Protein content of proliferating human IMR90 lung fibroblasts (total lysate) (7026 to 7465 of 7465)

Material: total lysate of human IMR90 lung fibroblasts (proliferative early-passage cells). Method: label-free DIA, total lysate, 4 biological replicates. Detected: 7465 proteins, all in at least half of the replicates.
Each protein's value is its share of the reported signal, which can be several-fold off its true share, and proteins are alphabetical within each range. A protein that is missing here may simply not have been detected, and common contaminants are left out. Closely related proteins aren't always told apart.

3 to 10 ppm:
- ABCA2 ATP-binding cassette sub-family A member 2
- ABCC10 ATP-binding cassette sub-family C member 10
- ABCC3 ATP-binding cassette sub-family C member 3
- ADCY6 Adenylate cyclase type 6
- ADGRA2 Adhesion G protein-coupled receptor A2
- ADGRA3 Adhesion G protein-coupled receptor A3
- ADGRG6 Adhesion G-protein coupled receptor G6
- AFTPH Aftiphilin
- AGO3 Protein argonaute-3
- AGTPBP1 Cytosolic carboxypeptidase 1
- ALG12 Dol-P-Man:Man(7)GlcNAc(2)-PP-Dol alpha-1,6-mannosyltransferase
- AOX1 Aldehyde oxidase
- AP5B1 AP-5 complex subunit beta-1
- APBA1 Amyloid-beta A4 precursor protein-binding family A member 1
- ARHGAP31 Rho GTPase-activating protein 31
- ARID4B AT-rich interactive domain-containing protein 4B
- ARK2N Protein ARK2N
- ASDURF ASNSD1 upstream open reading frame protein
- ATAD5 ATPase family AAA domain-containing protein 5
- ATG4A Cysteine protease ATG4A
- ATG4C Cysteine protease ATG4C
- ATP10A Phospholipid-transporting ATPase VA
- ATR Serine/threonine-protein kinase ATR
- ATXN7 Ataxin-7
- BCL2 Apoptosis regulator Bcl-2
- BICD1 Protein bicaudal D homolog 1
- BICRA BRD4-interacting chromatin-remodeling complex-associated protein
- BLOC1S2 Biogenesis of lysosome-related organelles complex 1 subunit 2
- BLTP2 Bridge-like lipid transfer protein family member 2
- C2CD2L Phospholipid transfer protein C2CD2L
- C9orf72 Guanine nucleotide exchange factor C9orf72
- CBARP Voltage-dependent calcium channel beta subunit-associated regulatory protein
- CCDC117 Coiled-coil domain-containing protein 117
- CCDC8 Coiled-coil domain containing 8
- CCNT2 Cyclin-T2
- CD99L2 CD99 antigen-like protein 2
- CDK12 Cyclin-dependent kinase 12
- CDK5RAP2 CDK5 regulatory subunit-associated protein 2
- CEND1 Cell cycle exit and neuronal differentiation protein 1
- CENPU Centromere protein U
- COBLL1 Cordon-bleu protein-like 1
- CPSF4 Cleavage and polyadenylation specificity factor subunit 4
- CPTP Ceramide-1-phosphate transfer protein
- CREBBP CREB-binding protein
- CUL9 Cullin-9
- DCAF16 DDB1- and CUL4-associated factor 16
- DCP2 m7GpppN-mRNA hydrolase
- DDA1 DET1- and DDB1-associated protein 1
- DDX60L Probable ATP-dependent RNA helicase DDX60-like
- DGKZ Diacylglycerol kinase zeta
- DHX40 Probable ATP-dependent RNA helicase DHX40
- DLG4 Disks large homolog 4
- EGR1 Early growth response protein 1
- ELF1 ETS-related transcription factor Elf-1
- ENTPD7 Ectonucleoside triphosphate diphosphohydrolase 7
- FAM171B Protein FAM171B
- FANCB Fanconi anemia group B protein
- FLI1 Friend leukemia integration 1 transcription factor
- FZR1 Fizzy-related protein homolog
- GALC Galactocerebrosidase
- GMIP GEM-interacting protein
- GPRASP2 G-protein coupled receptor-associated sorting protein 2
- GTF2E1 General transcription factor IIE subunit 1
- HEMK1 MTRF1L release factor glutamine methyltransferase
- HNMT Histamine N-methyltransferase
- HSPA1L Heat shock 70 kDa protein 1-like
- ID1 DNA-binding protein inhibitor ID-1
- IFIH1 Interferon-induced helicase C domain-containing protein 1
- INSR Insulin receptor
- INTS12 Integrator complex subunit 12
- ISCA1 Iron-sulfur cluster assembly 1 homolog, mitochondrial
- ITGB1BP1 Integrin beta-1-binding protein 1
- KAT8 Histone acetyltransferase KAT8
- KBTBD6 Kelch repeat and BTB domain-containing protein 6
- KIAA1217 Sickle tail protein homolog
- KIF20B Kinesin-like protein KIF20B
- KIT Mast/stem cell growth factor receptor Kit
- LAMA5 Laminin subunit alpha-5
- LCMT2 tRNA wybutosine-synthesizing protein 4
- LDB1 LIM domain-binding protein 1
- LPIN2 Phosphatidate phosphatase LPIN2
- MAGED4 Melanoma-associated antigen D4
- MAP3K1 Mitogen-activated protein kinase kinase kinase 1
- MAPK12 Mitogen-activated protein kinase 12
- MAPKAPK3 MAP kinase-activated protein kinase 3
- MED13 Mediator of RNA polymerase II transcription subunit 13
- MFSD14B Hippocampus abundant transcript-like protein 1
- MFSD9 Major facilitator superfamily domain-containing protein 9
- MGA MAX gene-associated protein
- MGARP Protein MGARP
- MIA2 Melanoma inhibitory activity protein 2
- MIDEAS Mitotic deacetylase associated SANT domain protein
- MIEF2 Mitochondrial dynamics protein MID49
- MIGA1 Mitoguardin 1
- MMACHC Cyanocobalamin reductase / alkylcobalamin dealkylase
- MRTFB Myocardin-related transcription factor B
- MUL1 Mitochondrial ubiquitin ligase activator of NFKB 1
- NBEA Neurobeachin
- NCAM2 Neural cell adhesion molecule 2
- NDST2 Bifunctional heparan sulfate N-deacetylase/N-sulfotransferase 2
- NHSL1 NHS-like protein 1
- NHSL3 NHS-like protein 3
- NRIP1 Nuclear receptor-interacting protein 1
- NSUN6 tRNA (cytosine(72)-C(5))-methyltransferase NSUN6
- NXT1 NTF2-related export protein 1
- OFD1 Centriole and centriolar satellite protein OFD1
- OSBPL10 Oxysterol-binding protein-related protein 10
- PACS2 Phosphofurin acidic cluster sorting protein 2
- PAPPA Pappalysin-1
- PARD6G Partitioning defective 6 homolog gamma
- PCDHGA11 Protocadherin gamma-A11
- PCDHGB4 Protocadherin gamma-B4
- PDE4B 3',5'-cyclic-AMP phosphodiesterase 4B
- PDLIM3 PDZ and LIM domain protein 3
- PHACTR2 Phosphatase and actin regulator 2
- PHF12 PHD finger protein 12
- PHRF1 PHD and RING finger domain-containing protein 1
- PIAS2 E3 SUMO-protein ligase PIAS2
- PIGQ Phosphatidylinositol N-acetylglucosaminyltransferase subunit Q
- PKMYT1 Membrane-associated tyrosine- and threonine-specific cdc2-inhibitory kinase
- PPCDC Phosphopantothenoylcysteine decarboxylase
- PRKCE Protein kinase C epsilon type
- R3HDM1 R3H domain-containing protein 1
- RAB11FIP2 Rab11 family-interacting protein 2
- RAB3IL1 Guanine nucleotide exchange factor for Rab-3A
- RAB5IF GEL complex subunit OPTI
- RAD9A Cell cycle checkpoint control protein RAD9A
- RBIS Ribosomal biogenesis factor
- RBL1 Retinoblastoma-like protein 1
- RC3H1 Roquin-1
- REST RE1-silencing transcription factor
- RFX7 DNA-binding protein RFX7
- RHBDF1 Inactive rhomboid protein 1
- RIC8B Chaperone Ric-8B
- RMND5B E3 ubiquitin-protein transferase RMND5B
- RNF169 E3 ubiquitin-protein ligase RNF169
- SENP7 Sentrin-specific protease 7
- SETD1A Histone-lysine N-methyltransferase SETD1A
- SHC3 SHC-transforming protein 3
- SHROOM1 Protein Shroom1
- SHROOM3 Protein Shroom3
- SLC10A7 Sodium/bile acid cotransporter 7
- SLC15A3 Solute carrier family 15 member 3
- SLC39A6 Zinc transporter ZIP6
- SLC46A1 Proton-coupled folate transporter
- SMAD5 Mothers against decapentaplegic homolog 5
- SOCS5 Suppressor of cytokine signaling 5
- SOCS6 Suppressor of cytokine signaling 6
- SP2 Transcription factor Sp2
- SPRYD3 SPRY domain-containing protein 3
- SS18 Protein SSXT
- STK33 Serine/threonine-protein kinase 33
- SUCO SUN domain-containing ossification factor
- SZT2 KICSTOR complex protein SZT2
- TAF1B TATA box-binding protein-associated factor RNA polymerase I subunit B
- TBX5 T-box transcription factor TBX5
- TDRP Testis development-related protein
- TENT4B Terminal nucleotidyltransferase 4B
- TFAP4 Transcription factor AP-4
- TICAM1 TIR domain-containing adapter molecule 1
- TLK1 Serine/threonine-protein kinase tousled-like 1
- TMEM161B Transmembrane protein 161B
- TMTC1 Protein O-mannosyl-transferase TMTC1
- TNIK TRAF2 and NCK-interacting protein kinase
- TNRC6B Trinucleotide repeat-containing gene 6B protein
- TPRN Taperin
- TRIT1 tRNA dimethylallyltransferase
- TTF1 Transcription termination factor 1
- TUBGCP5 Gamma-tubulin complex component 5
- UBE3D E3 ubiquitin-protein ligase E3D
- UBN1 Ubinuclein-1
- UPF3A Regulator of nonsense transcripts 3A
- USF2 Upstream stimulatory factor 2
- WRN Bifunctional 3'-5' exonuclease/ATP-dependent helicase WRN
- YJU2B Probable splicing factor YJU2B
- ZBTB10 Zinc finger and BTB domain-containing protein 10
- ZBTB40 Zinc finger and BTB domain-containing protein 40
- ZFAND6 AN1-type zinc finger protein 6
- ZHX3 Zinc fingers and homeoboxes protein 3
- ZNF143 Zinc finger protein 143
- ZNF189 Zinc finger protein 189
- ZNF512B Zinc finger protein 512B
- ZNF574 Zinc finger protein 574
- ZNF593 Zinc finger protein 593
- ZNF668 Zinc finger protein 668
- ZNHIT6 Box C/D snoRNA protein 1

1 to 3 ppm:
- ABRAXAS1 BRCA1-A complex subunit Abraxas 1
- ADCK5 Uncharacterized aarF domain-containing protein kinase 5
- ADNP2 Activity-dependent neuroprotector homeobox protein 2
- AGFG2 Arf-GAP domain and FG repeat-containing protein 2
- AGGF1 Angiogenic factor with G patch and FHA domains 1
- AKAP1 A-kinase anchor protein 1, mitochondrial
- ALG14 UDP-N-acetylglucosamine transferase subunit ALG14
- APC Adenomatous polyposis coli protein
- ARL4C ADP-ribosylation factor-like protein 4C
- ARMCX4 Armadillo repeat-containing X-linked protein 4
- ARRB2 Beta-arrestin-2
- ATG14 Beclin 1-associated autophagy-related key regulator
- B4GALT5 Beta-1,4-galactosyltransferase 5
- BAG4 BAG family molecular chaperone regulator 4
- BCL9 B-cell CLL/lymphoma 9 protein
- BDKRB2 B2 bradykinin receptor
- BRAF Serine/threonine-protein kinase B-raf
- BRD7 Bromodomain-containing protein 7
- BTBD10 BTB/POZ domain-containing protein 10
- C1RL Complement C1r subcomponent-like protein
- CARD6 Caspase recruitment domain-containing protein 6
- CASC3 Protein CASC3
- CBX2 Chromobox protein homolog 2
- CBX4 E3 SUMO-protein ligase CBX4
- CCDC186 Coiled-coil domain-containing protein 186
- CDC25C M-phase inducer phosphatase 3
- CDK13 Cyclin-dependent kinase 13
- CEP104 Centrosomal protein of 104 kDa
- CHCHD4 Mitochondrial intermembrane space import and assembly protein 40
- CHN1 N-chimaerin
- CHST7 Carbohydrate sulfotransferase 7
- CLIC3 Chloride intracellular channel protein 3
- CNTN3 Contactin-3
- CREB3L1 Cyclic AMP-responsive element-binding protein 3-like protein 1
- DENND6A Protein DENND6A
- DOP1A Protein DOP1A
- DTNA Dystrobrevin alpha
- E4F1 Transcription factor E4F1
- ELAVL4 ELAV-like protein 4
- EVL Ena/VASP-like protein
- F2RL1 Proteinase-activated receptor 2
- FAM171A2 Protein FAM171A2
- FAM20C Extracellular serine/threonine protein kinase FAM20C
- FAM219B Protein FAM219B
- FAM241A Uncharacterized protein FAM241A
- FAM98C Protein FAM98C
- FANCA Fanconi anemia group A protein
- FANCG Fanconi anemia group G protein
- FBXO11 F-box only protein 11
- FBXO44 F-box only protein 44
- FLRT3 Leucine-rich repeat transmembrane protein FLRT3
- FOXO3 Forkhead box protein O3
- FRS2 Fibroblast growth factor receptor substrate 2
- GIGYF1 GRB10-interacting GYF protein 1
- GPR155 Lysosomal cholesterol signaling protein
- HECW2 E3 ubiquitin-protein ligase HECW2
- HEPH Hephaestin
- HERC3 Probable E3 ubiquitin-protein ligase HERC3
- HMGN3 High mobility group nucleosome-binding domain-containing protein 3
- HPS1 BLOC-3 complex member HPS1
- IFT56 Intraflagellar transport protein 56
- IRF6 Interferon regulatory factor 6
- ISG20L2 Interferon-stimulated 20 kDa exonuclease-like 2
- JADE2 E3 ubiquitin-protein ligase Jade-2
- JUNB Transcription factor JunB
- KANSL2 KAT8 regulatory NSL complex subunit 2
- KATNBL1 KATNB1-like protein 1
- KLHDC10 Kelch domain-containing protein 10
- KLHL26 Kelch-like protein 26
- KLHL7 Kelch-like protein 7
- LIN9 Protein lin-9 homolog
- LMTK2 Serine/threonine-protein kinase LMTK2
- LRR1 Leucine-rich repeat protein 1
- LRRC1 Leucine-rich repeat-containing protein 1
- MAFG Transcription factor MafG
- MAMDC2 MAM domain-containing protein 2
- MASTL Serine/threonine-protein kinase greatwall
- MED19 Mediator of RNA polymerase II transcription subunit 19
- MLX Max-like protein X
- MRPS18C Small ribosomal subunit protein bS18m
- MVB12B Multivesicular body subunit 12B
- MYRF Myelin regulatory factor
- NAA80 N-alpha-acetyltransferase 80
- NARF Nuclear prelamin A recognition factor
- NCOA2 Nuclear receptor coactivator 2
- NCOA6 Nuclear receptor coactivator 6
- NEIL2 Endonuclease 8-like 2
- NOL4L Nucleolar protein 4-like
- NPRL3 GATOR1 complex protein NPRL3
- NRDE2 Nuclear exosome regulator NRDE2
- ODF2 Outer dense fiber protein 2
- PARP10 Protein mono-ADP-ribosyltransferase PARP10
- PASK PAS domain-containing serine/threonine-protein kinase
- PBX3 Pre-B-cell leukemia transcription factor 3
- PDSS1 All trans-polyprenyl-diphosphate synthase PDSS1
- PHYKPL 5-phosphohydroxy-L-lysine phospho-lyase
- PIGN GPI ethanolamine phosphate transferase 1
- PLEKHO1 Pleckstrin homology domain-containing family O member 1
- PLXNA2 Plexin-A2
- POLI DNA polymerase iota
- PPP1R13B Apoptosis-stimulating of p53 protein 1
- PRKD3 Serine/threonine-protein kinase D3
- PRKRIP1 PRKR-interacting protein 1
- PRMT6 Protein arginine N-methyltransferase 6
- PRR12 Proline-rich protein 12
- PRRX2 Paired mesoderm homeobox protein 2
- PTGER4 Prostaglandin E2 receptor EP4 subtype
- PTPN18 Tyrosine-protein phosphatase non-receptor type 18
- RAI1 Retinoic acid-induced protein 1
- REL Proto-oncogene c-Rel
- RFX5 DNA-binding protein RFX5
- RNF115 E3 ubiquitin-protein ligase RNF115
- RNF216 E3 ubiquitin-protein ligase RNF216
- RUSC2 AP-4 complex accessory subunit RUSC2
- SENP2 Sentrin-specific protease 2
- SENP5 Sentrin-specific protease 5
- SH3RF3 E3 ubiquitin-protein ligase SH3RF3
- SHTN1 Shootin-1
- SLC25A21 Mitochondrial 2-oxodicarboxylate carrier
- SLC38A4 Sodium-coupled neutral amino acid transporter 4
- SLC39A9 Zinc transporter ZIP9
- SLC43A1 Large neutral amino acids transporter small subunit 3
- SNCG Gamma-synuclein
- SOWAHC Ankyrin repeat domain-containing protein SOWAHC
- SPRED1 Sprouty-related, EVH1 domain-containing protein 1
- STARD10 START domain-containing protein 10
- STK32C Serine/threonine-protein kinase 32C
- TAB3 TAK1-binding protein 3, isoform CRA_c
- TAF5L TAF5-like RNA polymerase II p300/CBP-associated factor-associated factor 65 kDa subunit 5L
- TASOR2 Protein TASOR 2
- TBC1D14 TBC1 domain family member 14
- TBL1X F-box-like/WD repeat-containing protein TBL1X
- TCEAL4 Transcription elongation factor A protein-like 4
- TGFBR3 Transforming growth factor beta receptor type 3
- TIGD2 Tigger transposable element-derived protein 2
- TINF2 TERF1-interacting nuclear factor 2
- TMCO6 Transmembrane and coiled-coil domain-containing protein 6
- TMEM131L Transmembrane protein 131-like
- TMEM39A Transmembrane protein 39A
- TMEM53 Transmembrane protein 53
- TMEM62 Transmembrane protein 62
- TNFAIP1 BTB/POZ domain-containing adapter for CUL3-mediated RhoA degradation protein 2
- TNFRSF21 Tumor necrosis factor receptor superfamily member 21
- TOPBP1 DNA topoisomerase 2-binding protein 1
- TRERF1 Transcriptional-regulating factor 1
- TRIM44 Tripartite motif-containing protein 44
- TRMT61B tRNA (adenine(58)-N(1))-methyltransferase, mitochondrial
- TRO Trophinin
- TSEN54 tRNA-splicing endonuclease subunit Sen54
- TXNDC16 Thioredoxin domain-containing protein 16
- TYSND1 Peroxisomal leader peptide-processing protease
- UBE2Q2 Ubiquitin-conjugating enzyme E2 Q2
- UNC119 Protein unc-119 homolog A
- UQCC4 Ubiquinol-cytochrome c reductase complex assembly factor 4
- USP20 Ubiquitin carboxyl-terminal hydrolase 20
- USP53 Ubiquitin carboxyl-terminal hydrolase 53
- VCAM1 Vascular cell adhesion protein 1
- WASHC2A WASH complex subunit 2A
- WDR35 WD repeat-containing protein 35
- ZBTB1 Zinc finger and BTB domain-containing protein 1
- ZBTB11 Zinc finger and BTB domain-containing protein 11
- ZDHHC21 Palmitoyltransferase ZDHHC21
- ZMYND11 Zinc finger MYND domain-containing protein 11
- ZNF217 Zinc finger protein 217
- ZNF280C Zinc finger protein 280C
- ZNF462 Zinc finger protein 462
- ZNF618 Zinc finger protein 618
- ZNF644 Zinc finger protein 644
- ZNF703 Zinc finger protein 703
- ZSCAN18 Zinc finger and SCAN domain-containing protein 18
- ZSWIM9 Uncharacterized protein ZSWIM9

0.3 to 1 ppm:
- AADAT Kynurenine/alpha-aminoadipate aminotransferase, mitochondrial
- ADAMTS15 A disintegrin and metalloproteinase with thrombospondin motifs 15
- ANTKMT Adenine nucleotide translocase lysine N-methyltransferase
- ASXL1 Polycomb group protein ASXL1
- ATRIP ATR interacting protein
- C1R Complement C1r subcomponent
- C6orf132 Uncharacterized protein C6orf132
- CADM4 Cell adhesion molecule 4
- CAMKK1 Calcium/calmodulin-dependent protein kinase kinase 1
- CCNL2 Cyclin-L2
- CENPT Centromere protein T
- CEP135 Centrosomal protein of 135 kDa
- CEP78 Centrosomal protein of 78 kDa
- COA1 Cytochrome c oxidase assembly factor 1 homolog
- CRTC3 CREB-regulated transcription coactivator 3
- CTAG2 Cancer/testis antigen 2
- DDR1 Epithelial discoidin domain-containing receptor 1
- DFFB DNA fragmentation factor subunit beta
- DGKI Diacylglycerol kinase iota
- ETV3 ETS translocation variant 3
- FGF5 Fibroblast growth factor 5
- FOXJ3 Forkhead box protein J3
- GAS2L3 GAS2-like protein 3
- GLI3 Transcriptional activator GLI3
- GRAMD4 GRAM domain-containing protein 4
- GYG2 Glycogenin-2
- IFT20 Intraflagellar transport protein 20 homolog
- ING1 Inhibitor of growth protein 1
- IRAK2 Interleukin-1 receptor-associated kinase-like 2
- LPXN Leupaxin
- MAGI3 Membrane-associated guanylate kinase, WW and PDZ domain-containing protein 3
- MKRN1 E3 ubiquitin-protein ligase makorin-1
- MOSPD3 Motile sperm domain-containing protein 3
- NCOA1 Nuclear receptor coactivator 1
- OGFRL1 Opioid growth factor receptor-like protein 1
- PAN2 PAN2-PAN3 deadenylation complex catalytic subunit PAN2
- PCGF5 Polycomb group RING finger protein 5
- PDP2 [Pyruvate dehydrogenase [acetyl-transferring]]-phosphatase 2, mitochondrial
- PHF21A PHD finger protein 21A
- PPIP5K1 Inositol hexakisphosphate and diphosphoinositol-pentakisphosphate kinase 1
- PSG4 Pregnancy-specific beta-1-glycoprotein 4
- RAB7B Ras-related protein Rab-7b
- RARA Retinoic acid receptor alpha
- RASSF4 Ras association domain-containing protein 4
- RLIM E3 ubiquitin-protein ligase RLIM
- SALL2 Sal-like protein 2
- SESN1 Sestrin-1
- SETD1B Histone-lysine N-methyltransferase SETD1B
- SGIP1 SH3-containing GRB2-like protein 3-interacting protein 1
- SIKE1 Suppressor of IKBKE 1
- SLC16A4 Monocarboxylate transporter 5
- SLC26A6 Solute carrier family 26 member 6
- SLC35D2 Nucleotide sugar transporter SLC35D2
- SNTA1 Alpha-1-syntrophin
- TNFRSF19 Tumor necrosis factor receptor superfamily member 19
- USP38 Ubiquitin carboxyl-terminal hydrolase 38
- ZBTB17 Zinc finger and BTB domain-containing protein 17
- ZFHX3 Zinc finger homeobox protein 3
- ZMAT3 Zinc finger matrin-type protein 3
- ZNF532 Zinc finger protein 532

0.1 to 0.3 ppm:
- ATP7B Copper-transporting ATPase 2
- CCDC14 Coiled-coil domain-containing protein 14
- CCDC7 Coiled-coil domain-containing protein 7
- CEP120 Centrosomal protein of 120 kDa
- DXO Decapping and exoribonuclease protein
- EIF3C Eukaryotic translation initiation factor 3 subunit C
- ICE2 Little elongation complex subunit 2
- JAG1 Protein jagged-1
- LRIG2 Leucine-rich repeats and immunoglobulin-like domains protein 2
- LRP5 Low-density lipoprotein receptor-related protein 5
- NAV2 Neuron navigator 2
- RAD51AP1 RAD51-associated protein 1
- RNASEH1 Ribonuclease H1
- SCAPER S phase cyclin A-associated protein in the endoplasmic reticulum
- SLX4IP Protein SLX4IP
- SNRNP35 U11/U12 small nuclear ribonucleoprotein 35 kDa protein
- ZHX2 Zinc fingers and homeoboxes protein 2

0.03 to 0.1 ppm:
- BMAL1 Basic helix-loop-helix ARNT-like protein 1
- CHD6 Chromodomain-helicase-DNA-binding protein 6
- PET117 Protein PET117 homolog, mitochondrial
- SLC41A2 Solute carrier family 41 member 2
- WTIP Wilms tumor protein 1-interacting protein
- ZBED6 Zinc finger BED domain-containing protein 6